Mus musculus Ccdc85a (Coiled-coil domain-containing protein 85A)

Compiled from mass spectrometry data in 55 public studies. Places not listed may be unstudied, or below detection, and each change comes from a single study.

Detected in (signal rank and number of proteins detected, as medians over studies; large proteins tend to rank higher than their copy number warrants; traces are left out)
- brainstem; no. 1800 of 3300 (1 study)
- hippocampus; no. 2500 of 5300 (15 studies, middle half 2100 to 3500)
- cerebral cortex; no. 3000 of 6700 (6 studies, 1600 to 4500)
- quadriceps muscle; no. 2100 of 3100 (1 study)
- thalamus; no. 3700 of 8800 (1 study)
- hypothalamus; no. 3100 of 6200 (2 studies, 2000 to 4300)
- cultured hippocampal neurons; no. 2700 of 4400 (1 study)
- midbrain; no. 3000 of 5100 (1 study)
- striatum; no. 3500 of 7200 (4 studies, 2700 to 4500)
- prefrontal cortex; no. 3400 of 6300 (2 studies, 2800 to 3900)
- spinal cord; no. 3100 of 5300 (2 studies, 1200 to 5000)
- dentate gyrus; no. 3000 of 4700 (1 study)
- brain; no. 3800 of 6600 (15 studies, middle half 3400 to 4100)
- liver; no. 4200 of 7700 (2 studies, 2700 to 5800)
- hippocampal neurons; no. 4600 of 8000 (1 study)
- primary neurons; no. 5300 of 9200 (1 study)
- cortical neurons; no. 5100 of 8600 (1 study)
- kidney; no. 5900 of 11000 (1 study)
- retina; no. 5300 of 7700 (1 study)

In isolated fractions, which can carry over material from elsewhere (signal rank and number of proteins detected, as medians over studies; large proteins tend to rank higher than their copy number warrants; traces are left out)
- cerebral cortex, synaptoneurosomes; no. 2400 of 8600 (1 study)

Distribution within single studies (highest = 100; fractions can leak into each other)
- brain 100, liver 46, kidney 44
- tectum 100, hippocampus 91, frontal cortex 90, striatum 86, down to cerebellum 35

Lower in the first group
- single pre-implantation mouse embryos; FOXO inhibitor vs none, both under mTOR inhibitor for 5 days: 1.8× (n=4)

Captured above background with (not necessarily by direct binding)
- streptavidin pull-downs of TurboID-biotinylated proteins from hippocampus-cortex of adult C57BL/6J mice expressing TurboID in neurons after 5 days of biotin in drinking water; BIN1 isoform 1-TurboID vs cytosolic TurboID proximity labeling: 2.2× (n=9)

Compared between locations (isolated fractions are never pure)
- Mus musculus; cerebellum vs frontal cortex: 2.6× lower (n=8)
- Mus musculus; kidney vs brain: 2.3× lower (n=2)
- Mus musculus; liver vs brain: 2.2× lower (n=2)

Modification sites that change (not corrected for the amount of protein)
- S216 phosphorylation (Q5SP85): hippocampus of adult male C57BL/6N mice; pilocarpine-induced status epilepticus vs mock treatment, both 4 h after, diazepam given to both: 1.3× lower (n=4)
- S240 phosphorylation (Q5SP85): hippocampus of adult male C57BL/6N mice; pilocarpine-induced status epilepticus vs mock treatment, both 24 h after, diazepam given to both: 1.4× lower (n=4)
- S342 phosphorylation (Q5SP85): brain (anterior left hemisphere) of mice; P301S (PS19) tauopathy model vs wild type: 2.2× higher (n=4)
- S342 phosphorylation (Q5SP85): quiescent primary lung fibroblasts from mice, grown to confluence in culture; 450 mOsm/l medium vs 350 mOsm/l control, both at 37 °C: 1.7× higher (n=2)
- S376 phosphorylation (Q5SP85): hippocampus of adult male C57BL/6N mice; pilocarpine-induced status epilepticus vs mock treatment, both 4 h after, diazepam given to both: 1.4× lower (n=4)
- T262 phosphorylation (Q5SP85): hippocampus of 4-week-old mice; TrkC D240A;D242A knock-in vs wild type: 1.6× higher (n=4)
- T262 phosphorylation (Q5SP85): hippocampus of adult male C57BL/6N mice; pilocarpine-induced status epilepticus vs mock treatment, both 24 h after, diazepam given to both: 1.4× lower (n=4)